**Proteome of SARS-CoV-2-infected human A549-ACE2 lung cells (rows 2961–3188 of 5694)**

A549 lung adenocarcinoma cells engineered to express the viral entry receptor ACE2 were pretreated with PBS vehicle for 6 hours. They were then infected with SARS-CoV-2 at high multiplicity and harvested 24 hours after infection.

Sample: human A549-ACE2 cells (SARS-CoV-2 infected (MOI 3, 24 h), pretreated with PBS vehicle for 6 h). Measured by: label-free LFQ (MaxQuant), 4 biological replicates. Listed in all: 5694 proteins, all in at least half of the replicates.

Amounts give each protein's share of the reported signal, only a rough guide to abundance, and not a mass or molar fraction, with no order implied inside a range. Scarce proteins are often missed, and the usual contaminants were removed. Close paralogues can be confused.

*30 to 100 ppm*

| gene | accession |
| --- | --- |
| AAAS | Q9NRG9 |
| ABCC3 | O15438 |
| ADAM17 | P78536 |
| ADNP | Q9H2P0 |
| ADPRS | Q9NX46 |
| AKAP13 | Q12802 |
| ALDH1A3 | P47895 |
| ALG1 | Q9BT22 |
| ALG2 | Q9H553 |
| APPL1 | Q9UKG1 |
| ARHGAP12 | Q8IWW6 |
| ARHGEF10 | O15013 |
| ARID1A | O14497 |
| ASPSCR1 | Q9BZE9 |
| ATP6AP1 | Q15904 |
| ATP6V1D | Q9Y5K8 |
| BCS1L | Q9Y276 |
| BICC1 | Q9H694 |
| BLOC1S2 | Q6QNY1 |
| BOLA1 | Q9Y3E2 |
| BOLA3 | Q53S33 |
| CADM1 | Q9BY67 |
| CAPG | P40121 |
| CDC123 | O75794 |
| CDC26 | Q8NHZ8 |
| CDC34 | P49427 |
| CDK5RAP2 | Q96SN8 |
| CDKN2AIPNL | Q96HQ2 |
| CERT1 | Q9Y5P4 |
| CHCHD5 | Q9BSY4 |
| CHMP3 | Q9Y3E7 |
| CHMP5 | Q9NZZ3 |
| CNTN1 | Q12860 |
| COA7 | Q96BR5 |
| COIL | P38432 |
| COMMD1 | Q8N668 |
| CRIM1 | Q9NZV1 |
| CRIPT | Q9P021 |
| CRLF3 | Q8IUI8 |
| CTCF | P49711 |
| CTNNBL1 | Q8WYA6 |
| CTPS2 | Q9NRF8 |
| CUL2 | Q13617 |
| CUL4A | Q13619 |
| CUL5 | Q93034 |
| CYB5R1 | Q9UHQ9 |
| DDX27 | Q96GQ7 |
| DHX29 | Q7Z478 |
| DIP2B | Q9P265 |
| DNAJC11 | Q9NVH1 |
| DNAJC13 | O75165 |
| DNAJC5 | Q9H3Z4 |
| DPH5 | Q9H2P9 |
| DPP8 | Q6V1X1 |
| DRG2 | P55039 |
| EARS2 | Q5JPH6 |
| EHD4 | Q9H223 |
| EMC8 | O43402 |
| EXOSC1 | Q9Y3B2 |
| FAH | P16930 |
| FAM83H | Q6ZRV2 |
| FAT1 | Q14517 |
| FKBP5 | Q13451 |
| FNTA | P49354 |
| GAK | O14976 |
| GINS3 | Q9BRX5 |
| GMPR2 | Q9P2T1 |
| GNL2 | Q13823 |
| GNS | P15586 |
| GOLPH3 | Q9H4A6 |
| GRIPAP1 | Q4V328 |
| GTF2A1 | P52655 |
| GTF3C2 | Q8WUA4 |
| GUK1 | Q16774 |
| HAUS8 | Q9BT25 |
| HDHD3 | Q9BSH5 |
| HEBP2 | Q9Y5Z4 |
| HPF1 | Q9NWY4 |
| IER3IP1 | Q9Y5U9 |
| IFNGR1 | P15260 |
| IFT27 | Q9BW83 |
| IMPA2 | O14732 |
| INTS3 | Q68E01 |
| INTS5 | Q6P9B9 |
| IPO8 | O15397 |
| IRF2BP1 | Q8IU81 |
| ISOC1 | Q96CN7 |
| ISOC2 | Q96AB3 |
| ISY1 | Q9ULR0 |
| KATNA1 | O75449 |
| KCMF1 | Q9P0J7 |
| KIF4A | O95239 |
| KLC2 | Q9H0B6 |
| L2HGDH | Q9H9P8 |
| LIG3 | P49916 |
| LIN7C | Q9NUP9 |
| LSM14B | Q9BX40 |
| MAD2L1 | Q13257 |
| MAST2 | Q6P0Q8 |
| MEAK7 | Q6P9B6 |
| MED29 | Q9NX70 |
| MET | P08581 |
| MIA2 | Q96PC5 |
| MICU1 | Q9BPX6 |
| MORF4L1 | Q9UBU8 |
| MPG | P29372 |
| MPHOSPH8 | Q99549 |
| MRFAP1 | Q9Y605 |
| MRI1 | Q9BV20 |
| MRPL1 | Q9BYD6 |
| MRPS27 | Q92552 |
| MRPS33 | Q9Y291 |
| MXRA7 | P84157 |
| MYO6 | Q9UM54 |
| NAA38 | Q9BRA0 |
| NDFIP2 | Q9NV92 |
| NDUFB9 | Q9Y6M9 |
| NFKB1 | P19838 |
| NHLRC2 | Q8NBF2 |
| NIF3L1 | Q9GZT8 |
| NME7 | Q9Y5B8 |
| NT5C3A | Q9H0P0 |
| NUP188 | Q5SRE5 |
| OGFR | Q9NZT2 |
| OPTN | Q96CV9 |
| ORMDL1 | Q9P0S3 |
| OSBPL8 | Q9BZF1 |
| OTUD6B | Q8N6M0 |
| PAPOLA | P51003 |
| PARD3 | Q8TEW0 |
| PDE12 | Q6L8Q7 |
| PDF | Q9HBH1 |
| PDHX | O00330 |
| PECR | Q9BY49 |
| PHF6 | Q8IWS0 |
| PIGT | Q969N2 |
| PLOD3 | O60568 |
| POF1B | Q8WVV4 |
| POLE4 | Q9NR33 |
| POLRMT | O00411 |
| PPHLN1 | Q8NEY8 |
| PPIL3 | Q9H2H8 |
| PPP1R2/PPP1R2B | P41236 |
| PPP4R1 | Q8TF05 |
| PPP6R2 | O75170 |
| PRCC | Q92733 |
| PRKAA1 | Q13131 |
| PRKCD | Q05655 |
| PRRC2A | P48634 |
| PSMG1 | O95456 |
| PSMG2 | Q969U7 |
| PURA | Q00577 |
| PUS1 | Q9Y606 |
| RAB11FIP5 | Q9BXF6 |
| RAB3GAP2 | Q9H2M9 |
| RABGAP1 | Q9Y3P9 |
| RBBP5 | Q15291 |
| RBCK1 | Q9BYM8 |
| REEP3 | Q6NUK4 |
| REPS1 | Q96D71 |
| RHOB | P62745 |
| RHOF | Q9HBH0 |
| RICTOR | Q6R327 |
| RIOX2 | Q8IUF8 |
| RNASEH2B | Q5TBB1 |
| RNF114 | Q9Y508 |
| RPF1 | Q9H9Y2 |
| RPIA | P49247 |
| RRAGA/RRAGB | Q7L523 |
| RTCA | O00442 |
| SCO2 | O43819 |
| SCRN2 | Q96FV2 |
| SDF2 | Q99470 |
| SEC24D | O94855 |
| SENP3 | Q9H4L4 |
| SERINC1 | Q9NRX5 |
| SETD3 | Q86TU7 |
| SHPK | Q9UHJ6 |
| SIN3A | Q96ST3 |
| SKIC2 | Q15477 |
| SLC35E1 | Q96K37 |
| SMPD4 | Q9NXE4 |
| SNAP23 | O00161 |
| SP3 | Q02447 |
| SSR3 | Q9UNL2 |
| SUPV3L1 | Q8IYB8 |
| SYNE2 | Q8WXH0 |
| SYNM | O15061 |
| SYVN1 | Q86TM6 |
| TACC1 | O75410 |
| TBC1D10B | Q4KMP7 |
| TCIRG1 | Q13488 |
| TEX264 | Q9Y6I9 |
| TFIP11 | Q9UBB9 |
| THOC1 | Q96FV9 |
| TIGAR | Q9NQ88 |
| TMEM165 | Q9HC07 |
| TMEM179B | Q7Z7N9 |
| TMEM245 | Q9H330 |
| TNFRSF10A | O00220 |
| TNFRSF1A | P19438 |
| TNIP1 | Q15025 |
| TOM1 | O60784 |
| TP53BP1 | Q12888 |
| TP53I11 | O14683 |
| TRA2A | Q13595 |
| TRIM65 | Q6PJ69 |
| TRIO | O75962 |
| TUBAL3 | A6NHL2 |
| TXNDC15 | Q96J42 |
| UACA | Q9BZF9 |
| UAP1L1 | Q3KQV9 |
| UBL4A | P11441 |
| UBL7 | Q96S82 |
| UBP1 | Q9NZI7 |
| UBR5 | O95071 |
| UFL1 | O94874 |
| UNG | P13051 |
| URI1 | O94763 |
| USP3 | Q9Y6I4 |
| UTP3 | Q9NQZ2 |
| VTA1 | Q9NP79 |
| VTI1B | Q9UEU0 |
| XPOT | O43592 |
| ZFP91 | Q96JP5 |
| ZNF281 | Q9Y2X9 |
| ZRANB2 | O95218 |
| ZW10 | O43264 |